== Cep85 (Centrosomal protein of 85 kDa) in Mus musculus [Q8BMK0] ==

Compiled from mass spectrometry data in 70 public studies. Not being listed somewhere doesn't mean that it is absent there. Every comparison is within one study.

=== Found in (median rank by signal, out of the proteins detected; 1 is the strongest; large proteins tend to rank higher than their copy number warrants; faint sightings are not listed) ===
- γδT17 cells | #500 of 6100 (1 study)
- spermatocytes | #2000 of 7000 (1 study)
- cytotoxic T cells | #2000 of 6800 (3 studies, 1900 to 4000)
- round spermatids | #2100 of 6100 (2 studies, 1700 to 2500)
- spermatogonia | #2400 of 5900 (2 studies, 1700 to 3100)
- Hoxb8-FL cells | #1600 of 2600 (1 study)
- heart | #2500 of 4700 (2 studies, 2400 to 2600)
- activated CD4+ T cells | #2500 of 4400 (1 study)
- Th17 cells | #2900 of 6000 (1 study)
- mini-oocytes | #2900 of 6000 (1 study)
- CGR8 cells | #3100 of 6000 (1 study)
- NIH-3T3 cells | #3100 of 5700 (1 study)
- fetal liver HSPCs | #2600 of 3800 (1 study)
- full-grown oocytes | #2800 of 4200 (1 study)
- Th2 cells | #3700 of 7200 (2 studies, 3300 to 4000)
- testis | #4000 of 8400 (3 studies, 3700 to 5400)
- MH22a cells | #3500 of 6300 (1 study)
- E0771 cells | #3500 of 6000 (1 study)
- blood progenitor cells | #4100 of 8300 (1 study)
- embryonic stem cells | #3700 of 6200 (12 studies, middle half 3300 to 4100)
- mast cells | #3900 of 6600 (1 study)
- CD8+ T cells | #4200 of 7700 (4 studies, 3200 to 4700)
- embryonic fibroblasts | #4300 of 7100 (2 studies, 4200 to 4500)
- bone marrow inflammatory monocytes | #4400 of 6700 (1 study)
- pluripotent stem cells | #4500 of 7000 (1 study)
- T cells | #4500 of 6800 (2 studies, 4100 to 5000)
- lymph node T cells | #4600 of 7000 (1 study)
- CD4+ T cells | #4800 of 7400 (2 studies, 4700 to 5000)
- B16-F10 cells | #5000 of 7400 (1 study)
- retina | #5200 of 7700 (1 study)

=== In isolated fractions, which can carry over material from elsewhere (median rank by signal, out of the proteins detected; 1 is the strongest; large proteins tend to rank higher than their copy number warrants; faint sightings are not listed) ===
- cerebellum, synaptic membranes | #180 of 3000 (1 study)
- stem cells, chromatin | #1000 of 4600 (1 study)
- hippocampus, synaptic membranes | #840 of 2900 (1 study)

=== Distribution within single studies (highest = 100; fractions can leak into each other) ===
- heart 100, spleen 39, bone marrow 38

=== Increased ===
- activated vs naive [primary B cells from mouse lymph nodes]: quantified only in Activated control (n=3)
- LPS and IL-4 (24 h) vs naive [CD19+ B cells sorted from lymph nodes of adult C57BL/6 mice]: quantified only in LPS + IL-4 (n=3)
- TLR9 ligand added vs none, in wild-type B cells stimulated with anti-IgM and anti-CD40 [splenic CD23+ B cells from mice, purified and stimulated in vitro]: 1.4× (n=4)
- anti-CD40 + IL-4 (40 h) vs naive [B cells purified from lymph nodes of adult C57BL/6 mice]: quantified only in CD40 + IL-4 (n=3)
- anti-IgM + anti-CD40 + IL-4 (40 h) vs naive [B cells purified from lymph nodes of adult C57BL/6 mice]: quantified only in IgM + CD40 + IL-4 (n=3)
- anti-IgM + IL-4 (40 h) vs naive [B cells purified from lymph nodes of adult C57BL/6 mice]: quantified only in IgM + IL-4 (n=3)
- LPS (24 h) vs untreated, in wild type cells [immortalized adult-derived mouse microglial (IMG) cells]: 2.3× (n=3)
- LPS (24 h) vs untreated, in Kdm5b knockout cells [immortalized adult-derived mouse microglial (IMG) cells]: 1.7× (n=3)
- wild-type Citrobacter rodentium infection vs uninfected [intestinal epithelial cells isolated from the colon of mice]: 1.3× (n=2)
- osmotic stress (sucrose 450 mosm/L, 24 h) vs control medium, both Bpgm knockdown [mouse embryonic fibroblast (MEF) cells]: 2.8× (n=5)
- Psmb7 knockout vs ROSA control knockout, untreated [RAW264.7-Dox-Cas9 mouse macrophage cells with Cas9 induced by doxycycline]: 1.5× (n=3)
- Ube2h conditional knockout (Vav1-Cre) vs wild type [sorted blood reticulocytes of mice]: 1.8× (n=3)
- Maea conditional knockout (Vav1-Cre) vs wild type [sorted blood reticulocytes of mice]: 2.3× (n=2)
- Mov10l1 conditional knockout vs littermate control [testes of adult mice]: 1.8× (n=5)

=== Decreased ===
- rapamycin vs no rapamycin, both with anti-IgM + anti-CD40 + IL-4 [primary B cells from mouse lymph nodes, activated in culture]: 5.6× (n=3)
- Usp30 knockout vs wild type, IL-2 maintained [in vitro activated cytotoxic T lymphocytes from mouse, maintained in IL-2]: 4.4× (n=4)
- CYLD-deficient vs wild-type, day 3 of reprogramming [mouse embryonic fibroblasts and early iPSC colonies during reprogramming with Yamanaka factors]: 1.9× (n=3)
- CYLD-deficient vs wild-type, day 4 of reprogramming [mouse embryonic fibroblasts and early iPSC colonies during reprogramming with Yamanaka factors]: 1.6× (n=3)
- Pam3CSK4 (100 ng/mL, 6 h) vs untreated [immortalized bone-marrow-derived macrophages from mice]: 2.9× (n=3)
- postnatal day 10 vs day 5 [oocytes isolated from mouse ovaries]: 1.8× (n=6)
- postnatal day 15 vs day 10 [oocytes isolated from mouse ovaries]: 2.9× (n=6)
- round spermatids vs late diplotene spermatocytes [sorted male germ cells from mouse testis]: 1.5× (n=3)

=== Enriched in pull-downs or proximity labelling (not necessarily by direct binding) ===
- FLAG-Eif4a2 isoform 1 pull-down vs empty FLAG vector [anti-FLAG pull-downs from Eif4a2-knockout mouse embryonic stem cells]: quantified only in Eif4a2 iso1 (n=3)
- PSD95 intrabody-TurboID vs control TurboID, wild-type mice, 1 month [biotinylated proteins captured from hippocampal CA1 pyramidal neurons of mice]: 2.7× (n=4)
- PSD95 intrabody-TurboID vs control TurboID [biotinylated proteins captured from hippocampal CA1 pyramidal neurons of mice]: 3.5× (n=4)
- Homer1 intrabody-TurboID vs control TurboID [biotinylated proteins captured from hippocampal CA1 pyramidal neurons of mice]: 9.6× (n=4)
- TurboID-TTP pull-down vs TurboID alone, both after LPS for 4 h [streptavidin pull-downs of biotinylated proteins from mouse RAW264.7 macrophage cells expressing TurboID]: 4.3× (n=3)
- TurboID-TTP pull-down vs TurboID alone, both after epoxomicin for 4 h [streptavidin pull-downs of biotinylated proteins from mouse RAW264.7 macrophage cells expressing TurboID]: 2.6× (n=3)

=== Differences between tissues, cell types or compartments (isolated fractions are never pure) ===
- cerebellum vs hippocampus, males [Mus musculus synaptic membranes]: 3.6× higher (n=4)

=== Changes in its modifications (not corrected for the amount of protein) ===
- S16 phosphorylation (Q8BMK0): chronic insulin vs untreated, both insulin-stimulated [mouse 3T3-L1 adipocytes differentiated in culture]: 1.6× higher (n=4)
- S16 phosphorylation (Q8BMK0): JAK2 V617F vs wild-type JAK2, both untreated [mouse Ba/F3 pro-B cells expressing JAK2]: 4.4× higher (n=4)
- S16 phosphorylation (Q8BMK0): EPO vs untreated, wild-type JAK2 [mouse Ba/F3 pro-B cells expressing JAK2]: 2.2× higher (n=4)
- S50 phosphorylation (Q8BMK0): 4OHT induction of cRAF-ErT2 (2 h) vs non-induced, both with DMSO [Erk1-knockout, Erk2-null mouse embryonic stem cells expressing analogue-sensitive Erk2 Q103A and inducible cRAF-ErT2]: 4.8× higher (n=3)
- S50 phosphorylation (Q8BMK0): 1-NM-PP1 vs DMSO pretreatment, both with 4OHT induction [Erk1-knockout, Erk2-null mouse embryonic stem cells expressing analogue-sensitive Erk2 Q103A and inducible cRAF-ErT2]: 1.7× lower (n=3)